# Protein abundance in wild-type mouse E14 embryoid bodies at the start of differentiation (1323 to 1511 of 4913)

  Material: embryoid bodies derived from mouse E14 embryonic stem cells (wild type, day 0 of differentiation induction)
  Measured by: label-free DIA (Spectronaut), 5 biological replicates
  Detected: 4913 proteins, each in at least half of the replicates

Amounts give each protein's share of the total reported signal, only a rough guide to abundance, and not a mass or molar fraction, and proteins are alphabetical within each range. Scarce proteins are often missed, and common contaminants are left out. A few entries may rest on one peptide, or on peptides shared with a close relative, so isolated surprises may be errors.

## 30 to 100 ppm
  Aacs
  Abcd3
  Acaa2
  Acy1
  Aldh4a1
  Amt
  Ankrd17
  Anxa7
  Ap2a1
  Apmap
  Arf6
  Arhgap1
  Arid1a
  Arl1
  Arl3
  Ash2l
  Atp6v0d1
  Bag6
  Bcas2
  Bop1
  Cand2
  Cat
  Ccar2
  Ccdc12
  Ccnb1
  Cd2bp2
  Chchd2
  Chchd3
  Chtf8
  Chtop
  Ckap5
  Clpp
  Copg1
  Cops2
  Cops6
  Cpne1
  Cpsf2
  Cpsf3
  Csad
  Csnk1a1
  Csnk2b
  Ctu1
  Cwc27
  Dbnl
  Dcakd
  Ddx47
  Ddx56
  Dnajc10
  Dnajc2
  Dohh
  Dr1
  Drg2
  Ebna1bp2
  Eif2b5
  Elp1
  Emg1
  Enoph1
  Epb41l2
  Erlin2
  Far1
  Fermt2
  Fis1
  Fkbp8
  Gemin5
  Glg1
  Grb10
  Gtf2e1
  H2bc26/H2bu2
  Hexb
  Hsbp1
  Hspbap1
  Iap
  Igbp1
  Iqgap1
  Iqgap2
  Ist1
  Jpt1
  Kif1b
  Kpna4
  Krr1
  Las1l
  Lman2
  Lrch4
  Lrp2
  Lrrc47
  Lsm12
  Lsm5
  Manf
  Map1b
  Mbd3
  Me2
  Msto1
  Mtpn
  Mvb12a
  Naa10
  Naa25
  Nae1
  Naxe
  Ncbp2
  Ndufb5
  Ndufs1
  Ndufv2
  Nherf1
  Nifk
  Noc2l
  Nop10
  Nop16
  Npc2
  Nup107
  Nup155
  Nup50
  Nup54
  Nup98
  Ofd1
  Oxa1l
  Paf1
  Pafah1b2
  Pbk
  Pdcd10
  Pdlim1
  Pds5a
  Pfkm
  Pitrm1
  Pnn
  Polr2a
  Ppp1r2
  Ppp2r5c
  Ppp4c
  Ppwd1
  Prpsap1
  Prpsap2
  Psmg1
  Ptcd3
  Ptk7
  Ptpa
  Rad21
  Rae1
  Ranbp3
  Rbx1
  Rfc3
  Rida
  Rilp
  Rnaseh2a
  Rnf2
  Rps29
  Rps6ka1
  Sall4
  Scaf8
  Sclt1
  Sec23b
  Sec31a
  Sephs1
  Sfxn3
  Slc25a11
  Smarce1
  Snx6
  Sox2
  Spag7
  Srp14
  Srp68
  Srpk2
  Strap
  Stub1
  Supt6h
  Swi5
  Tex10
  Thumpd1
  Tia1
  Timeless
  Timm44
  Tm9sf2
  Tmem131
  Tmx2
  Ubqln2
  Ufd1
  Uggt1
  Usp48
  Utp18
  Utp4
  Vrk1
  Vta1
  Wbp11
  Wdhd1
  Wdr12
  Wdr82
  Xrn1
  Xrn2
  Zc3hc1
  Znrd2